== RNA14 (mRNA 3'-end-processing protein RNA14) in Saccharomyces cerevisiae ==

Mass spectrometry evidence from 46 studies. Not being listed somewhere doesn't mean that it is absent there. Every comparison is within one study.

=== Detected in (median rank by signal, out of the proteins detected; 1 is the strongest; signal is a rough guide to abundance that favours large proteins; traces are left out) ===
cultured cells | no. 1800 of 3700 (42 studies, middle half 1400 to 2100)
meiotic cells | no. 1500 of 2600 (1 study)

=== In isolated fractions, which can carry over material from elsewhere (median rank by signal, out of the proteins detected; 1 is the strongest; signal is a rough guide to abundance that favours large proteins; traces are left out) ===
cultured cells, insoluble fraction | no. 890 of 3200 (2 studies, 840 to 940)
cultured cells, 12,000 g pellet | no. 1000 of 3600 (1 study)
cultured cells, 6,000 g pellet | no. 1100 of 4000 (1 study)

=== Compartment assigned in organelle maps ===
nucleus | yeast cells

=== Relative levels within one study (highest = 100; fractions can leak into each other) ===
fractions of cultured cells: 100 kDa filter retentate 100, 50 kDa filter retentate 1, 30 kDa filter retentate 1
fractions of cultured cells: 6,000 g pellet 100, 12,000 g pellet 78, 24,000 g pellet 67, 78,000 g pellet 62, down to cytosol 17

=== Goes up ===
42 °C for 30 min vs 25 °C — soluble fraction of Saccharomyces cerevisiae cultures — 6.5× (n=6)
37 °C for 30 min then recovery at 25 °C vs 25 °C — soluble fraction of Saccharomyces cerevisiae cultures — 6.9× (n=3)
42 °C for 30 min then recovery at 25 °C vs 25 °C — soluble fraction of Saccharomyces cerevisiae cultures — 7.7× (n=3)

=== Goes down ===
42 °C for 30 min vs 25 °C — Saccharomyces cerevisiae cultures (total lysate) — 1.9× (n=3)

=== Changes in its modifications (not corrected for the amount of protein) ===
S4 phosphorylation (P25298): nitrogen starvation vs exponential growth, wild type — Saccharomyces cerevisiae wild-type cells grown in synthetic dextrose complete medium — 2.1× higher (n=6)
T5 phosphorylation (P25298): nitrogen starvation vs exponential growth, wild type — Saccharomyces cerevisiae wild-type cells grown in synthetic dextrose complete medium — 1.6× higher (n=6)